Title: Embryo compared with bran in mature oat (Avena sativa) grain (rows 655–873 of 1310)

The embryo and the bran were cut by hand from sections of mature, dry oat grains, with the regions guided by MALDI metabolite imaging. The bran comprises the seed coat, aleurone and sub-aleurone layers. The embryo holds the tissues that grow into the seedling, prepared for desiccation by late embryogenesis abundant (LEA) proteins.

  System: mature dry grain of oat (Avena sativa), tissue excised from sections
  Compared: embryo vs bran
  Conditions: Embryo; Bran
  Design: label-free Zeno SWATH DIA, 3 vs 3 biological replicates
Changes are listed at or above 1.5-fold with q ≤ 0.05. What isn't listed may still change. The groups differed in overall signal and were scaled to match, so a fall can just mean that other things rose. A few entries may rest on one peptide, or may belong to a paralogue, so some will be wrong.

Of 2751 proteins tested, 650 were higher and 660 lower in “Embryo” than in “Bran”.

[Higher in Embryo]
gene	protein name	matched species	fold	replicates agreeing
BOB1	Protein BOBBER 1	Arabidopsis thaliana	2.1×	3/3
TUBB3	Tubulin beta-3 chain	Triticum aestivum	2.1×	3/3
CLO	110 kDa U5 small nuclear ribonucleoprotein component CLO	Arabidopsis thaliana	2.1×	3/3
At2g30000	PHD finger-like domain-containing protein 5A	Arabidopsis thaliana	2.1×	3/3
Wdr3	WD repeat-containing protein 3	Mus musculus	2.1×	3/3
R40C1	Ricin B-like lectin R40C1	Oryza sativa	2.1×	3/3
At1g10490	RNA cytidine acetyltransferase 1	Arabidopsis thaliana	2.1×	3/3
RRP41	Exosome complex component RRP41 homolog	Arabidopsis thaliana	2.1×	3/3
Tsr1	Pre-rRNA-processing protein TSR1 homolog	Mus musculus	2.1×	3/3
At4g08350	Putative transcription elongation factor SPT5 homolog 1	Arabidopsis thaliana	2.1×	3/3
UBA3	Ubiquitin-activating enzyme E1 3	Triticum aestivum	2.1×	3/3
CAMTA3	Calmodulin-binding transcription activator 3	Arabidopsis thaliana	2.1×	3/3
DIR2	Dirigent protein 2	Arabidopsis thaliana	2.1×	3/3
HSP70-8	Heat shock 70 kDa protein 8	Arabidopsis thaliana	2.1×	3/3
Os07g0607800	Acidic leucine-rich nuclear phosphoprotein 32-related protein 1	Oryza sativa	2.1×	3/3
Klhdc4	Kelch domain-containing protein 4	Mus musculus	2.1×	3/3
SNRPB	Small nuclear ribonucleoprotein-associated protein B'	Gallus gallus	2.1×	3/3
MI25	ATP synthase protein MI25	Oryza sativa	2.1×	3/3
ATO	Splicing factor SF3a60 homolog	Arabidopsis thaliana	2.1×	3/3
MSRB5	Peptide methionine sulfoxide reductase B5	Oryza sativa	2.1×	3/3
AVESA.00001b.r3.1Dg0001915	uncharacterized		2.1×	3/3
VIP3	Probable prefoldin subunit 4	Avena sativa	2.1×	3/3
PEP	RNA-binding KH domain-containing protein PEPPER	Arabidopsis thaliana	2.1×	3/3
Mge1	GrpE protein homolog 1, mitochondrial	Arabidopsis thaliana	2.1×	3/3
AVESA.00001b.r3.4Cg0001185	uncharacterized		2.1×	3/3
MVD2	Diphosphomevalonate decarboxylase MVD2, peroxisomal	Arabidopsis thaliana	2.1×	3/3
At1g75140	Uncharacterized membrane protein At1g75140	Arabidopsis thaliana	2.1×	3/3
AVESA.00001b.r3.6Dg0000121	uncharacterized		2.1×	3/3
SPBC1711.16	Uncharacterized WD repeat-containing protein C17D11.16	Schizosaccharomyces pombe	2.1×	3/3
Ifrd1	Interferon-related developmental regulator 1	Mus musculus	2.1×	3/3
GF14C	14-3-3-like protein GF14-C	Oryza sativa	2.1×	3/3
CUL4	Cullin-4	Arabidopsis thaliana	2.1×	3/3
Sbds	Ribosome maturation protein SBDS	Mus musculus	2.1×	3/3
AP25	Aspartyl protease 25	Oryza sativa	2×	3/3
AVESA.00001b.r3.7Cg0000164	uncharacterized		2×	3/3
OBAP2A	Oil body-associated protein 2A	Zea mays	2×	3/3
prp39	Pre-mRNA-processing factor 39	Schizosaccharomyces pombe	2×	3/3
EBP2	Probable rRNA-processing protein EBP2 homolog	Arabidopsis thaliana	2×	3/3
MPT3	Mitochondrial phosphate carrier protein 3, mitochondrial	Arabidopsis thaliana	2×	3/3
CLPB1	Chaperone protein ClpB1	Oryza sativa	2×	3/3
At5g61370	Pentatricopeptide repeat-containing protein At5g61370, mitochondrial	Arabidopsis thaliana	2×	3/3
EFTS	Elongation factor Ts, mitochondrial	Oryza sativa	2×	3/3
At3g12390	Nascent polypeptide-associated complex subunit alpha-like protein 1	Arabidopsis thaliana	2×	3/3
NUP62	Nuclear pore complex protein NUP62	Arabidopsis thaliana	2×	3/3
FLK	Flowering locus K homology domain	Arabidopsis thaliana	2×	3/3
NUP205	Nuclear pore complex protein NUP205	Arabidopsis thaliana	2×	3/3
APX6	Probable L-ascorbate peroxidase 6, chloroplastic/mitochondrial	Oryza sativa	2×	3/3
RNP1	Heterogeneous nuclear ribonucleoprotein 1	Arabidopsis thaliana	2×	3/3
CYP	Peptidyl-prolyl cis-trans isomerase	Zea mays	2×	3/3
ARP4	Actin-related protein 4	Oryza sativa	2×	3/3
emg-1	Ribosomal RNA small subunit methyltransferase nep-1	Caenorhabditis elegans	2×	3/3
NSP2	Thiohydroximate-O-sulfate sulfur/sulfate-lyase (nitrile-forming) NSP2	Arabidopsis thaliana	2×	3/3
SPCC1672.07	U3 small nucleolar RNA-associated protein 21 homolog	Schizosaccharomyces pombe	2×	3/3
PNP2	Polyribonucleotide nucleotidyltransferase 2, mitochondrial	Oryza sativa	2×	3/3
UBA2B	UBP1-associated protein 2B	Arabidopsis thaliana	2×	3/3
AAAS	Aladin	Arabidopsis thaliana	2×	3/3
SKIPA	SNW/SKI-interacting protein A	Oryza sativa	2×	3/3
yqjG	Glutathionyl-hydroquinone reductase YqjG	Escherichia coli	2×	3/3
rplI	Large ribosomal subunit protein bL9	Solibacter usitatus	2×	3/3
Os01g0367900	Probable chromatin-remodeling complex ATPase chain	Oryza sativa	2×	3/3
UMPS1	Uridine 5'-monophosphate synthase	Oryza sativa	2×	3/3
BAG7	BAG family molecular chaperone regulator 7	Arabidopsis thaliana	2×	3/3
HSP16.9C	16.9 kDa class I heat shock protein 3	Oryza sativa	2×	3/3
RANGAP2	RAN GTPase-activating protein 2	Arabidopsis thaliana	2×	3/3
AVESA.00001b.r3.2Ag0002541	uncharacterized		2×	3/3
fsjC	pre-rRNA 2'-O-ribose RNA methyltransferase	Dictyostelium discoideum	2×	3/3
MTACP2	Acyl carrier protein 2, mitochondrial	Arabidopsis thaliana	2×	3/3
Os12g0623900	5-methyltetrahydropteroyltriglutamate--homocysteine methyltransferase 1	Oryza sativa	1.9×	3/3
FER1	Ferritin-1, chloroplastic	Zea mays	1.9×	3/3
CAP1	Cyclase-associated protein 1	Arabidopsis thaliana	1.9×	3/3
MPC1	Mitochondrial pyruvate carrier 1	Arabidopsis thaliana	1.9×	3/3
FTSH8	ATP-dependent zinc metalloprotease FTSH 8, mitochondrial	Oryza sativa	1.9×	3/3
NTF2	Nuclear transport factor 2	Arabidopsis thaliana	1.9×	3/3
Smt2-1	24-methylenesterol C-methyltransferase 2	Oryza sativa	1.9×	3/3
SR45A	Serine/arginine-rich splicing factor SR45a	Arabidopsis thaliana	1.9×	3/3
Sb05g010020	ATP-dependent (S)-NAD(P)H-hydrate dehydratase	Sorghum bicolor	1.9×	3/3
UGT80A2	Sterol 3-beta-glucosyltransferase UGT80A2	Arabidopsis thaliana	1.9×	3/3
PKL	CHD3-type chromatin-remodeling factor PICKLE	Arabidopsis thaliana	1.9×	3/3
bipA	Large ribosomal subunit assembly factor BipA	Bacillus subtilis	1.9×	3/3
AVESA.00001b.r3.5Cg0002372	uncharacterized		1.9×	3/3
PER1	1-Cys peroxiredoxin PER1	Triticum aestivum	1.9×	3/3
AMC4	Metacaspase-4	Arabidopsis thaliana	1.9×	3/3
MJ1232	Uncharacterized protein MJ1232	Methanocaldococcus jannaschii	1.9×	3/3
UREG	Urease accessory protein G	Oryza sativa	1.9×	3/3
AVESA.00001b.r3.4Dg0002140	uncharacterized		1.9×	3/3
NRP	DCD domain-containing protein NRP	Arabidopsis thaliana	1.9×	3/3
AVESA.00001b.r3.3Cg0002191	uncharacterized		1.9×	3/3
PFK2	ATP-dependent 6-phosphofructokinase 2	Arabidopsis thaliana	1.9×	3/3
Hspbp1	Hsp70-binding protein 1	Rattus norvegicus	1.9×	3/3
HSP17.6	17.6 kDa class I heat shock protein	Helianthus annuus	1.9×	3/3
At4g12130	Putative transferase At4g12130, mitochondrial	Arabidopsis thaliana	1.9×	3/3
SGS3	Protein SUPPRESSOR OF GENE SILENCING 3	Solanum lycopersicum	1.9×	3/3
RGA3	Putative disease resistance protein RGA3	Solanum bulbocastanum	1.9×	3/3
CBWD1	COBW domain-containing protein 1		1.9×	3/3
ISU1	Iron-sulfur cluster assembly protein 1	Oryza sativa	1.9×	3/3
NDB2	External alternative NAD(P)H-ubiquinone oxidoreductase B2, mitochondrial	Arabidopsis thaliana	1.9×	3/3
PHI1	Glucose-6-phosphate isomerase, cytosolic	Zea mays	1.9×	3/3
AVESA.00001b.r3.1Ag0001894	uncharacterized		1.9×	3/3
ECP63	Late embryogenesis abundant protein ECP63	Arabidopsis thaliana	1.9×	3/3
Os04g0659500	Probable protein phosphatase 2C 45	Oryza sativa	1.9×	3/3
Rbm28	RNA-binding protein 28	Mus musculus	1.9×	3/3
BRR2A	DExH-box ATP-dependent RNA helicase DExH12	Arabidopsis thaliana	1.9×	3/3
FLA2	Fasciclin-like arabinogalactan protein 2	Arabidopsis thaliana	1.9×	3/3
AHP1	Histidine-containing phosphotransfer protein 1	Oryza sativa	1.9×	3/3
EIF5	Eukaryotic translation initiation factor 5	Zea mays	1.9×	3/3
RRP44A	Exosome complex exonuclease RRP44 homolog A	Arabidopsis thaliana	1.9×	3/3
NAD7	NADH dehydrogenase [ubiquinone] iron-sulfur protein 2	Nicotiana sylvestris	1.9×	3/3
At2g45640	Histone deacetylase complex subunit SAP18	Arabidopsis thaliana	1.9×	3/3
EIF4A3A	Eukaryotic initiation factor 4A-III homolog A	Oryza sativa	1.9×	3/3
HMGIY2	HMG-Y-related protein A	Zea mays	1.9×	3/3

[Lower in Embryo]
gene	description	matched species	fold	replicates agreeing
At1g21400	2-oxoisovalerate dehydrogenase subunit alpha 1, mitochondrial	Arabidopsis thaliana	2.7×	3/3
At1g72550	Phenylalanine--tRNA ligase beta subunit, cytoplasmic	Arabidopsis thaliana	2.7×	3/3
SYQ	Glutamine--tRNA ligase	Lupinus luteus	2.6×	3/3
FTIP3	FT-interacting protein 3	Arabidopsis thaliana	2.6×	3/3
IDS3	2'-deoxymugineic-acid 2'-dioxygenase	Hordeum vulgare	2.6×	3/3
SPBC800.10c	Uncharacterized calcium-binding protein C800.10c	Schizosaccharomyces pombe	2.6×	3/3
ACL1.2	Acyl carrier protein 2, chloroplastic	Hordeum vulgare	2.6×	3/3
FTIP7	FT-interacting protein 7	Oryza sativa	2.6×	3/3
ha1	Plasma membrane ATPase	Triticum aestivum	2.6×	3/3
Os09g0297000	Ferrochelatase-1, chloroplastic	Oryza sativa	2.6×	3/3
CYP74A2	Allene oxide synthase 2	Oryza sativa	2.6×	3/3
AVESA.00001b.r3.4Dg0001496	uncharacterized		2.6×	3/3
Os10g0521000	Probable trehalase	Oryza sativa	2.6×	3/3
BIPE3	Luminal-binding protein 3	Zea mays	2.6×	3/3
Os03g0784700	Ferredoxin--NADP reductase, root isozyme, chloroplastic	Oryza sativa	2.6×	3/3
ATG18A	Autophagy-related protein 18a	Arabidopsis thaliana	2.6×	3/3
AVESA.00001b.r3.7Ag0001589	uncharacterized		2.6×	3/3
DHQS	3-dehydroquinate synthase, chloroplastic	Actinidia chinensis	2.6×	3/3
AIH	Agmatine deiminase	Arabidopsis thaliana	2.6×	3/3
AVESA.00001b.r3.6Cg0002985	uncharacterized		2.6×	3/3
HAL3	Phosphopantothenoylcysteine decarboxylase	Oryza sativa	2.6×	3/3
Os08g0176100	Phosphopantothenate--cysteine ligase 2	Oryza sativa	2.6×	3/3
APK3	Adenylyl-sulfate kinase 3	Arabidopsis thaliana	2.5×	3/3
UXS1	UDP-glucuronic acid decarboxylase 1	Arabidopsis thaliana	2.5×	3/3
CTR1	Serine/threonine-protein kinase CTR1	Arabidopsis thaliana	2.5×	3/3
AVESA.00001b.r3.6Ag0000101	uncharacterized		2.5×	3/3
PDS1	15-cis-phytoene desaturase, chloroplastic/chromoplastic	Oryza sativa	2.5×	3/3
At1g08160	Uncharacterized protein At1g08160	Arabidopsis thaliana	2.5×	3/3
SPAPB24D3.06c	UPF0613 protein PB24D3.06c	Schizosaccharomyces pombe	2.5×	3/3
CPRD49	GDSL esterase/lipase CPRD49	Arabidopsis thaliana	2.5×	3/3
OTU1	OVARIAN TUMOR DOMAIN-containing deubiquitinating enzyme 1	Arabidopsis thaliana	2.5×	3/3
Mindy1	Ubiquitin carboxyl-terminal hydrolase MINDY-1	Mus musculus	2.5×	3/3
DAHPS2	Phospho-2-dehydro-3-deoxyheptonate aldolase 2, chloroplastic	Oryza sativa	2.5×	3/3
NET4A	Protein NETWORKED 4A	Arabidopsis thaliana	2.5×	3/3
MNS1	Mannosyl-oligosaccharide 1,2-alpha-mannosidase MNS1	Arabidopsis thaliana	2.5×	3/3
BBBI	Bowman-Birk type trypsin inhibitor	Hordeum vulgare	2.4×	3/3
SSL4	Protein STRICTOSIDINE SYNTHASE-LIKE 4	Arabidopsis thaliana	2.4×	3/3
PXG	Peroxygenase	Lilium longiflorum	2.4×	3/3
AtMg00310	Uncharacterized mitochondrial protein AtMg00310	Arabidopsis thaliana	2.4×	3/3
ACR12	ACT domain-containing protein ACR12	Arabidopsis thaliana	2.4×	3/3
AVESA.00001b.r3.7Ag0000799	uncharacterized		2.4×	3/3
TRXH	Thioredoxin H-type	Triticum aestivum	2.4×	3/3
AVESA.00001b.r3.1Dg0001364	uncharacterized		2.4×	3/3
AVESA.00001b.r3.3Cg0000938	uncharacterized		2.4×	3/3
VAMP727	Vesicle-associated membrane protein 727	Arabidopsis thaliana	2.4×	3/3
NTF2	Nuclear transport factor 2	Oryza sativa	2.4×	3/3
PEPC	Phosphoenolpyruvate carboxylase 1	Sorghum bicolor	2.4×	3/3
GRPE	Protein GrpE {ECO:0000255		2.4×	3/3
AVESA.00001b.r3.1Cg0000048	uncharacterized		2.4×	3/3
FIP1	GEM-like protein 1	Arabidopsis thaliana	2.4×	3/3
ECI2	Enoyl-CoA delta isomerase 2, peroxisomal	Arabidopsis thaliana	2.4×	3/3
Os08g0327400	Enoyl-[acyl-carrier-protein] reductase [NADH] 1, chloroplastic	Oryza sativa	2.4×	3/3
BGLU31	Beta-glucosidase 31	Oryza sativa	2.4×	2/2
AVPL2	Pyrophosphate-energized membrane proton pump 3	Arabidopsis thaliana	2.4×	3/3
Os05g0169000	Thioredoxin H4-2	Oryza sativa	2.4×	3/3
PSP	Phosphoserine phosphatase, chloroplastic	Arabidopsis thaliana	2.4×	3/3
GLCAK2	Probable glucuronokinase 2	Arabidopsis thaliana	2.4×	3/3
SCPL18	Serine carboxypeptidase-like 18	Arabidopsis thaliana	2.4×	3/3
PXM16	Insulin-degrading enzyme-like 1, peroxisomal	Arabidopsis thaliana	2.4×	3/3
SIR	Sulfite reductase [ferredoxin], chloroplastic	Zea mays	2.3×	3/3
DDI1	Protein DNA-DAMAGE INDUCIBLE 1	Arabidopsis thaliana	2.3×	3/3
QR2	Quinone-oxidoreductase QR2	Triphysaria versicolor	2.3×	3/3
GSTZ5	Protein IN2-1 homolog B	Oryza sativa	2.3×	3/3
Os01g0760600	Aspartate aminotransferase, cytoplasmic	Oryza sativa	2.3×	3/3
ATG3	Autophagy-related protein 3	Arabidopsis thaliana	2.3×	3/3
rhmA	2-keto-3-deoxy-L-rhamnonate aldolase	Escherichia coli	2.3×	3/3
PER21	Peroxidase 21	Arabidopsis thaliana	2.3×	3/3
AVESA.00001b.r3.1Cg0000481	uncharacterized		2.3×	3/3
NDPK2	Nucleoside diphosphate kinase 2, chloroplastic	Nicotiana tabacum	2.3×	3/3
RAB7	Ras-related protein Rab7	Cenchrus ciliaris	2.3×	3/3
AVESA.00001b.r3.6Ag0001020	uncharacterized		2.3×	3/3
KAS12	3-oxoacyl-[acyl-carrier-protein] synthase I, chloroplastic	Hordeum vulgare	2.3×	3/3
UBC27	Ubiquitin-conjugating enzyme E2 27	Arabidopsis thaliana	2.3×	3/3
SBT1.8	Subtilisin-like protease SBT1.8	Arabidopsis thaliana	2.3×	3/3
FAHD2	Oxaloacetate tautomerase FAHD2, mitochondrial	Oryza sativa	2.3×	3/3
JOX2	Jasmonate-induced oxygenase 2	Arabidopsis thaliana	2.3×	3/3
RGP2	Ras-related protein RGP2	Oryza sativa	2.3×	3/3
RPE	Ribulose-phosphate 3-epimerase, chloroplastic	Oryza sativa	2.3×	3/3
At3g16190	Probable inactive nicotinamidase At3g16190	Arabidopsis thaliana	2.3×	3/3
tmem120	Transmembrane protein 120 homolog	Dictyostelium discoideum	2.3×	3/3
GSDA	Guanosine deaminase	Arabidopsis thaliana	2.3×	3/3
ltnD	L-threonate dehydrogenase	Cupriavidus necator	2.3×	3/3
CYB5	Cytochrome b5	Brassica oleracea	2.3×	3/3
VLN3	Villin-3	Oryza sativa	2.3×	3/3
EXLA1	Expansin-like A1	Oryza sativa	2.3×	3/3
CAD1	MACPF domain-containing protein CAD1	Arabidopsis thaliana	2.3×	3/3
SEC24C	Protein transport protein SEC24 C	Arabidopsis thaliana	2.2×	3/3
AGT2	Alanine--glyoxylate aminotransferase 2 homolog 1, mitochondrial	Arabidopsis thaliana	2.2×	3/3
ASD1	Alpha-L-arabinofuranosidase 1	Arabidopsis thaliana	2.2×	3/3
CNB1	Calcineurin subunit B	Naegleria gruberi	2.2×	3/3
GINS2	DNA replication complex GINS protein PSF2	Arabidopsis thaliana	2.2×	3/3
TSJT1	Stem-specific protein TSJT1	Nicotiana tabacum	2.2×	3/3
PUR3	Phosphoribosylglycinamide formyltransferase, chloroplastic	Vigna unguiculata	2.2×	3/3
NUDT26	Nudix hydrolase 26, chloroplastic	Arabidopsis thaliana	2.2×	3/3
Scyl2	SCY1-like protein 2	Mus musculus	2.2×	3/3
AP4M	AP-4 complex subunit mu	Arabidopsis thaliana	2.2×	3/3
ergic3	Endoplasmic reticulum-Golgi intermediate compartment protein 3	Danio rerio	2.2×	3/3
LRX2	Leucine-rich repeat extensin-like protein 2	Arabidopsis thaliana	2.2×	3/3
MHZ4	Protein MAO HUZI 4, chloroplastic	Oryza sativa	2.2×	3/3
GSH2	Glutathione synthetase, chloroplastic	Brassica juncea	2.2×	3/3
XI-K	Myosin-17	Arabidopsis thaliana	2.2×	3/3
CML7	Probable calcium-binding protein CML7	Oryza sativa	2.2×	3/3
RUB1/UBQ8	Ubiquitin-NEDD8-like protein RUB1	Arabidopsis thaliana	2.2×	3/3
FLA11	Fasciclin-like arabinogalactan protein 11	Arabidopsis thaliana	2.2×	3/3
RPL24B	Large ribosomal subunit protein eL24y	Arabidopsis thaliana	2.2×	3/3
CYP71BE54	Desmethyl-deoxy-podophyllotoxin synthase	Sinopodophyllum hexandrum	2.2×	3/3
ALG11	GDP-Man:Man(3)GlcNAc(2)-PP-Dol alpha-1,2-mannosyltransferase	Arabidopsis thaliana	2.2×	3/3
PIP	Proline iminopeptidase	Arabidopsis thaliana	2.2×	3/3
AVESA.00001b.r3.3Cg0000144	uncharacterized		2.1×	3/3